Pcsk1n – ProSAAS, Rattus norvegicus [Q9QXU9]

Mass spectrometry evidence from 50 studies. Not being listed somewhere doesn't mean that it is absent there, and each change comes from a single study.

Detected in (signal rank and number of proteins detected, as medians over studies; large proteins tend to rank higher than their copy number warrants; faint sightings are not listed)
- hypothalamus	#2 of 77 (1 study)
- amygdala	#5 of 76 (1 study)
- prefrontal cortex	#6 of 64 (1 study)
- dorsal striatum	#7 of 66 (1 study)
- cerebrospinal fluid	#94 of 730 (2 studies, 89 to 100)
- neurointermediate lobe of pituitary	#450 of 7400 (2 studies, 110 to 800)
- spinal cord	#370 of 4900 (5 studies, 3 to 600)
- ependymal cells	#220 of 1100 (1 study)
- spinal dorsal horn	#340 of 1700 (1 study)
- medial prefrontal cortex	#620 of 4500 (1 study)
- hippocampus	#610 of 4200 (10 studies, middle half 540 to 910)
- brain	#610 of 3100 (8 studies, middle half 450 to 690)
- frontal cortex	#870 of 4800 (1 study)
- visual cortex	#570 of 1900 (1 study)
- nucleus accumbens	#930 of 4600 (3 studies, 5 to 3700)
- cerebral cortex	#870 of 3900 (1 study)
- cerebellum molecular layer	#1100 of 5100 (1 study)
- cerebellar white matter	#1100 of 4900 (1 study)
- INS-1 832/13 cells	#1000 of 3200 (1 study)
- PC12 cells	#1100 of 3700 (2 studies, 630 to 1500)
- oligodendrocyte precursor cells	#1100 of 3400 (1 study)
- neocortex	#1100 of 3300 (1 study)
- cortical neurons	#1600 of 4700 (1 study)
- trigeminal ganglion	#2500 of 4800 (1 study)
- medial amygdala	#2600 of 4500 (1 study)
- lateral septum	#2400 of 3800 (1 study)
- INS-1 cells	#3000 of 5000 (1 study)
- INS-1E cells	#3800 of 6300 (2 studies, 1000 to 6500)

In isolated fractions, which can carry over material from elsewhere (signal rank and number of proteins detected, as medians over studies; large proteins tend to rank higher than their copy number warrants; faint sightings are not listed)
- PC12 cells, culture medium	#170 of 1200 (1 study)
- striatum, membranes	#450 of 2400 (1 study)

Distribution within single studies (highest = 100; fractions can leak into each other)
- brain 100, spleen 4
- fractions of INS-1E cells: membranes 100, nucleus 41, whole 19, cytoplasm 13

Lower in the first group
- rat INS-1E insulinoma cells; palmitate 0.4 mM (24 h) vs untreated: 1.6x (n=2)
- primary oligodendrocyte precursor cells from neonatal rat cortex, differentiated in culture; 6 days of differentiation vs undifferentiated: 2.4x (n=2)

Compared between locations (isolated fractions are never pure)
- Rattus norvegicus brain; synaptic vesicle fraction vs synaptosome fraction: 13x lower (n=3)
- Rattus norvegicus; brain vs liver: quantified only in brain (n=3)
- Rattus norvegicus INS-1E cells; membrane fraction vs total lysate: 4.2x higher (n=3)